Brahma-associated protein of 60 kDa (Bap60), Drosophila melanogaster

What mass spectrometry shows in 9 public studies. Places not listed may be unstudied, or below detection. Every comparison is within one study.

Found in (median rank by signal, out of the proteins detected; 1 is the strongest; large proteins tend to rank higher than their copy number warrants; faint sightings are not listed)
- S2R+ cells: rank 1300 of 4200 (1 study)
- preblastoderm embryo extract: rank 1000 of 2500 (1 study)
- head: rank 2200 of 5300 (3 studies, 680 to 2700)
- prepupa: rank 3300 of 6900 (1 study)

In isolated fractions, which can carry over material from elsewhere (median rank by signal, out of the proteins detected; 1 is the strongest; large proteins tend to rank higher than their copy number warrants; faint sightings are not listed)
- embryo, nuclear matrix: rank 140 of 1300 (1 study)
- embryo, nucleus: rank 320 of 3600 (1 study)
- Kc167 cells, nucleus: rank 480 of 3600 (1 study)